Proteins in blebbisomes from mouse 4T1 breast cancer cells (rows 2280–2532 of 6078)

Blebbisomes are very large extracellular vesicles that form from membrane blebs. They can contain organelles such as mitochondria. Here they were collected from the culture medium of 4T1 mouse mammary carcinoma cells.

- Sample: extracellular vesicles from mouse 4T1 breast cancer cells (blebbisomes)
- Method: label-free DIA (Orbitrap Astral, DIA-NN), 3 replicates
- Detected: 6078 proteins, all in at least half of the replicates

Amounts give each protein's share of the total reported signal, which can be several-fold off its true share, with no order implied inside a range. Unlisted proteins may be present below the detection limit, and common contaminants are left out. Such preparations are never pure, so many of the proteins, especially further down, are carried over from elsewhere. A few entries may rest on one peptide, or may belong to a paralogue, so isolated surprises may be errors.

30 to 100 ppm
- Aarsd1 | annotated in: cytoplasm
- Aasdhppt | annotated in: cytoplasm and cytosol
- Abhd14b | annotated in: cytoplasm and nucleus
- Aco1 | annotated in: cytoplasm and cytosol
- Actr10 | annotated in: cytoplasm and cytoskeleton
- Adam17 | annotated in: cell membrane and secreted
- Add3 | annotated in: cytoplasm and cytoskeleton
- Adrm1 | annotated in: cytoplasm and nucleus
- Aimp2 | annotated in: cytoplasm and cytosol
- Aip | annotated in: cytoplasm
- Aldh3b1 | annotated in: cell membrane
- Anapc5 | annotated in: nucleus and cytoplasm
- Ap1m1 | annotated in: Golgi and cytoplasmic vesicle
- Ap1m2 | annotated in: Golgi and cytoplasmic vesicle
- Apeh | annotated in: cytoplasm
- Arf5 | annotated in: Golgi and cytoplasm
- Arg1 | annotated in: cytoplasm and cytoplasmic granule
- Arhgef7 | annotated in: cell junction and focal adhesion
- Arl8a | annotated in: late endosome membrane and lysosome
- Armc6
- Atp10a | annotated in: cell membrane and endoplasmic reticulum
- Aurkb | annotated in: nucleus and chromosome
- Bcar1 | annotated in: cell junction and focal adhesion
- Bmp1 | annotated in: Golgi and secreted
- Bnip3l | annotated in: nucleus and endoplasmic reticulum
- Bpnt1
- C4b | annotated in: secreted and cell surface
- Carmil1 | annotated in: cytoplasm and cytoskeleton
- Ccdc127
- Cd74 | annotated in: late endosome and lysosome
- Cdk10 | annotated in: cytoplasm and cytoskeleton
- Cert1 | annotated in: cytoplasm and Golgi
- Chchd1 | annotated in: mitochondrion and nucleus
- Cherp | annotated in: cytoplasm and perinuclear region
- Chka | annotated in: cytoplasm and cytosol
- Clasp1 | annotated in: cytoplasm and cytoskeleton
- Clcn5 | annotated in: Golgi and endosome membrane
- Clstn1 | annotated in: postsynaptic cell membrane and endoplasmic reticulum
- Cnbp | annotated in: nucleus and cytoplasm
- Cnot7 | annotated in: nucleus and cytoplasm
- Col4a1 | annotated in: secreted and extracellular space
- Cops4 | annotated in: cytoplasm and nucleus
- Cops6 | annotated in: cytoplasm and nucleus
- Cops7a | annotated in: cytoplasm and nucleus
- Cops8 | annotated in: cytoplasm and nucleus
- Cox18 | annotated in: mitochondrion
- Cpne8
- Cstb | annotated in: cytoplasm
- Ctnnbl1 | annotated in: nucleus
- Dbi | annotated in: endoplasmic reticulum and Golgi
- Dcun1d1 | annotated in: nucleus and cytoplasm
- Ddx41 | annotated in: nucleus and cytoplasm
- Decr2 | annotated in: peroxisome
- Dek | annotated in: nucleus
- Denr | annotated in: cytoplasm
- Dhrs7 | annotated in: endoplasmic reticulum
- Dmac2l | annotated in: mitochondrion
- Dnajb6 | annotated in: cytoplasm and perinuclear region
- Dsg2 | annotated in: cell membrane and cell junction
- Ears2 | annotated in: mitochondrion
- Ecpas | annotated in: endoplasmic reticulum and endosome
- Ehbp1l1 | annotated in: endosome and recycling endosome
- Eif2ak3 | annotated in: endoplasmic reticulum
- Eif4a2
- Elovl1 | annotated in: endoplasmic reticulum
- Elp1 | annotated in: cytoplasm and nucleus
- Elp3 | annotated in: cytoplasm and nucleus
- Enpp1 | annotated in: cell membrane and basolateral cell membrane
- Exoc1 | annotated in: midbody and midbody ring
- Exoc5 | annotated in: cytoplasm and midbody
- Fbxo2 | annotated in: cytoplasm and microsome membrane
- Fermt2 | annotated in: cytoplasm and cell cortex
- Fus | annotated in: nucleus
- Fut8 | annotated in: Golgi
- Gclm
- Gfm2 | annotated in: mitochondrion
- Gfus
- Ggps1 | annotated in: cytoplasm and perinuclear region
- Gltp | annotated in: cytoplasm
- Golt1b | annotated in: Golgi
- Gorasp2 | annotated in: Golgi and endoplasmic reticulum
- Grn | annotated in: secreted and lysosome
- Gtpbp6
- Hdhd5
- Hectd1
- Hnrnpf | annotated in: nucleus and nucleoplasm
- Hs2st1 | annotated in: Golgi
- Hspa1l
- Ier3ip1 | annotated in: endoplasmic reticulum
- Il1rap | annotated in: cell membrane and secreted
- Ilvbl | annotated in: endoplasmic reticulum
- Ipo11 | annotated in: cytoplasm and nucleus
- Irgm1 | annotated in: Golgi and cell membrane
- Itgb1bp1 | annotated in: nucleus and cytoplasm
- Itm2c | annotated in: lysosome and cell membrane
- Jak1 | annotated in: endomembrane system
- Kcnn4 | annotated in: cell membrane and cell projection
- Kgd4 | annotated in: mitochondrion
- Khsrp | annotated in: nucleus and cytoplasm
- Kif20b | annotated in: nucleus and cytoplasm
- Kif2a | annotated in: cytoplasm and cytoskeleton
- L1cam | annotated in: cell membrane and cell projection
- Lama3 | annotated in: secreted and extracellular space
- Lias | annotated in: mitochondrion
- Lrrc1 | annotated in: cytoplasm and membrane
- Lrrc47
- Mab21l4
- Mblac2 | annotated in: endoplasmic reticulum and cell membrane
- Mcm5 | annotated in: nucleus and chromosome
- Mcm6 | annotated in: nucleus and chromosome
- Met | annotated in: membrane
- Micu2 | annotated in: mitochondrion
- Minpp1 | annotated in: endoplasmic reticulum and secreted
- Mrpl14 | annotated in: mitochondrion
- Nampt | annotated in: nucleus and cytoplasm
- Nans | annotated in: cytoplasm
- Ncapd2 | annotated in: nucleus and cytoplasm
- Ncs1 | annotated in: Golgi and postsynaptic density
- Ndufaf5 | annotated in: mitochondrion
- Neu1 | annotated in: lysosome and cell membrane
- Nf1 | annotated in: nucleus and nucleolus
- Nfib | annotated in: nucleus
- Nif3l1 | annotated in: cytoplasm and nucleus
- Nipbl | annotated in: nucleus and chromosome
- Nipsnap3b | annotated in: cytoplasm and cytosol
- Nono | annotated in: nucleus and nucleolus
- Nop2 | annotated in: nucleus and nucleolus
- Npm3 | annotated in: nucleus and nucleolus
- Nrbp1 | annotated in: cytoplasm and cell cortex
- Nrdc | annotated in: mitochondrion and cell projection
- Nrp1 | annotated in: mitochondrion and cell membrane
- Nsun4 | annotated in: mitochondrion
- Nt5c | annotated in: cytoplasm
- Nt5c3a | annotated in: cytoplasm
- Nucb2 | annotated in: cytoplasm and perikaryon
- Nudt3 | annotated in: cytoplasm and nucleus
- Nudt8 | annotated in: mitochondrion
- Oga | annotated in: cytoplasm and nucleus
- Osbpl9 | annotated in: late endosome membrane and Golgi
- Padi1 | annotated in: cytoplasm
- Palm | annotated in: cell membrane and cell projection
- Pbk
- Pdcd5
- Pdia5 | annotated in: endoplasmic reticulum
- Pdpr | annotated in: mitochondrion
- Pdss1 | annotated in: mitochondrion
- Pdzd8 | annotated in: endoplasmic reticulum
- Pelp1 | annotated in: nucleus and nucleolus
- Pi4k2b | annotated in: cytoplasm and cytosol
- Pigw | annotated in: endoplasmic reticulum
- Pip5k1a | annotated in: cell membrane and cytoplasm
- Pkn2 | annotated in: cytoplasm and nucleus
- Plau | annotated in: secreted
- Pnp | annotated in: cytoplasm
- Pofut2 | annotated in: endoplasmic reticulum and Golgi
- Polr2c | annotated in: nucleus
- Polr3c | annotated in: nucleus
- Pomt2 | annotated in: endoplasmic reticulum
- Ppl | annotated in: cell junction and desmosome
- Ppme1
- Ppp1cc | annotated in: cytoplasm and nucleus
- Ppp1r7 | annotated in: nucleus
- Ppp2cb | annotated in: cytoplasm and nucleus
- Ppp2r5c | annotated in: nucleus and chromosome
- Ppp6c | annotated in: mitochondrion and cytoplasm
- Prelid1 | annotated in: mitochondrion
- Prkar2a | annotated in: cytoplasm and cell membrane
- Prkci | annotated in: cytoplasm and membrane
- Prpf3 | annotated in: nucleus
- Psmd9
- Pxdn | annotated in: secreted and extracellular space
- Rab13 | annotated in: cell membrane and cytoplasmic vesicle membrane
- Rab8b | annotated in: cell membrane and cytoplasmic vesicle
- Rabggtb
- Rap2c | annotated in: cytoplasm and recycling endosome membrane
- Rbm47 | annotated in: nucleus and cytoplasm
- Retreg2 | annotated in: endoplasmic reticulum
- Rhobtb3 | annotated in: Golgi
- Rhog | annotated in: cell membrane
- Rpl28 | annotated in: cytoplasm
- Rpl36 | annotated in: cytoplasm and cytosol
- Rpl37a | annotated in: cytoplasm
- Rtcb | annotated in: nucleus and cytoplasm
- Rtn4ip1 | annotated in: mitochondrion
- Selenof | annotated in: endoplasmic reticulum
- Septin8 | annotated in: cytoplasm and cytoskeleton
- Sf3b2 | annotated in: nucleus
- Shtn1 | annotated in: perikaryon and cell projection
- Slc25a29 | annotated in: mitochondrion
- Slc25a30 | annotated in: mitochondrion
- Slc29a2 | annotated in: apical cell membrane and basolateral cell membrane
- Slc29a3 | annotated in: lysosome and late endosome membrane
- Slc39a4 | annotated in: cell membrane and recycling endosome membrane
- Slco4a1 | annotated in: cell membrane
- Smad3 | annotated in: cytoplasm and nucleus
- Smarca5 | annotated in: nucleus and chromosome
- Smim20 | annotated in: mitochondrion and secreted
- Snrpf | annotated in: cytoplasm and cytosol
- Snrpg | annotated in: cytoplasm and cytosol
- Snx1 | annotated in: endosome membrane and Golgi
- Spart | annotated in: cytoplasm and midbody
- Srp54 | annotated in: nucleus and cytoplasm
- Srpk1 | annotated in: cytoplasm and nucleus
- Srsf2 | annotated in: nucleus and nucleoplasm
- Steap1 | annotated in: endosome membrane and cell membrane
- Sting1 | annotated in: endoplasmic reticulum and cytoplasm
- Stk24 | annotated in: cytoplasm and nucleus
- Stk3 | annotated in: cytoplasm and nucleus
- Stxbp2
- Sugt1 | annotated in: cytoplasm and nucleus
- Swap70 | annotated in: cytoplasm and cell membrane
- Taok1 | annotated in: cytoplasm
- Taok3 | annotated in: cytoplasm and cell membrane
- Tfb1m | annotated in: mitochondrion
- Thnsl1
- Tial1 | annotated in: nucleus and cytoplasm
- Timm21 | annotated in: mitochondrion
- Tma7
- Tmem104 | annotated in: membrane
- Tmem120a | annotated in: cell membrane and nucleus
- Tmem41b | annotated in: endoplasmic reticulum and endomembrane system
- Tmpo | annotated in: nucleus and chromosome
- Tom1 | annotated in: cytoplasm and endosome membrane
- Tomm34 | annotated in: cytoplasm and mitochondrion
- Tpst2 | annotated in: Golgi
- Trappc4 | annotated in: postsynaptic cell membrane and Golgi
- Ttc1
- Tubgcp2 | annotated in: cytoplasm and cytoskeleton
- Txndc17 | annotated in: cytoplasm
- Txnip | annotated in: cytoplasm
- Ube3c
- Ubqln1 | annotated in: nucleus and cytoplasm
- Uevld
- Ugdh
- Usp15 | annotated in: cytoplasm and nucleus
- Usp24
- Usp6nl | annotated in: Golgi and cytoplasmic vesicle
- Vamp7 | annotated in: cytoplasmic vesicle and secretory vesicle membrane
- Vapb | annotated in: endoplasmic reticulum
- Vkorc1 | annotated in: endoplasmic reticulum
- Vps35l | annotated in: membrane and endosome
- Wbp2 | annotated in: cytoplasm and nucleus
- Wdr6 | annotated in: cytoplasm
- Wfikkn2 | annotated in: secreted
- Wfs1 | annotated in: endoplasmic reticulum and cytoplasmic vesicle
- Xpo5 | annotated in: nucleus and cytoplasm
- Xpo6 | annotated in: nucleus and cytoplasm
- Xpo7 | annotated in: cytoplasm and nucleus
- Xpot | annotated in: nucleus and cytoplasm
- Xrn1 | annotated in: cytoplasm
- Ybx3 | annotated in: cytoplasm and nucleus
- Yipf5 | annotated in: Golgi and cytoplasmic vesicle
- Yrdc | annotated in: cytoplasm and mitochondrion